== Urine metabolites of male Swiss Webster mice colonized with a five-member gut bacterial community versus germ-free mice ==

Germ-free male Swiss Webster mice were colonized with a defined community of five gut bacteria and compared with germ-free mice four weeks later. The five were Bacteroides thetaiotaomicron, Collinsella aerofaciens, Eubacterium rectale, Parabacteroides distasonis and Edwardsiella tarda. All mice ate the same chow. Urine was analysed by reversed-phase LC-MS in positive mode against a library of authentic standards.

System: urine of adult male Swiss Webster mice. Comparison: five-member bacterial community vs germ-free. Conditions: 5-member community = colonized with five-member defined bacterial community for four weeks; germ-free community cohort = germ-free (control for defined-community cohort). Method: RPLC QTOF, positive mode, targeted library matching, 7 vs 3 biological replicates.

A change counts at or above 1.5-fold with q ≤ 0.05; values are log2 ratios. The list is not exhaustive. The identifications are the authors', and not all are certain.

Of 130 compounds compared, 9 were higher and 2 lower in “5-member community” than in “germ-free community cohort”.

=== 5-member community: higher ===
- 5-Hydroxyindole — +4.0, q=2e-06
- Indoxyl glucuronide — +3.8, q=4e-06
- Citric acid — +2.9, q=0.02
- 2-(4-Hydroxyphenyl)propionic acid — +1.9, q=5e-05
- 5-Aminopentanoic acid or Valine — +1.7, q=0.04
- Methionine — +1.5, q=0.01
- Indolelactic acid — +0.9, q=0.02
- 4-Hydroxyphenylacetic acid — +0.8, q=0.04
- Phenylacetic acid — +0.7, q=0.02

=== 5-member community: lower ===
- Arginine — -1.4, q=0.01
- 1-Methylnicotinamide — -0.9, q=0.03

The largest increases are 5-hydroxyindole and indoxyl glucuronide, both up more than tenfold. Bacterial tryptophanase, found in Bacteroides and Edwardsiella, turns tryptophan into indole, which the host liver oxidizes to indoxyl and then conjugates. Arginine and 1-methylnicotinamide decrease.